Title: Chaetomium thermophilum CTHT_0026460 (Putative ribosomal protein) [G0S6J7]

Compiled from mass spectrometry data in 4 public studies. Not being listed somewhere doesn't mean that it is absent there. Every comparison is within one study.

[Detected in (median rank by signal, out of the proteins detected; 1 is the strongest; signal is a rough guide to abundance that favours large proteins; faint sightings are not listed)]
- cultured cells — rank 37 of 5000 (1 study)
- mycelium — rank 1000 of 3700 (1 study)

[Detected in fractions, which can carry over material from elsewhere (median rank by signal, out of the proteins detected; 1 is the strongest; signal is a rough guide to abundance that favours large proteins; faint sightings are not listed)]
- cultured cells, high-molecular-weight SEC fractions — rank 19 of 3000 (1 study)

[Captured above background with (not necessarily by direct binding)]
- IgG-Sepharose TAP pull-outs from mycelium of Chaetomium thermophilum; Naa15 pull-down vs untagged wild-type control: 3.2x (n=3)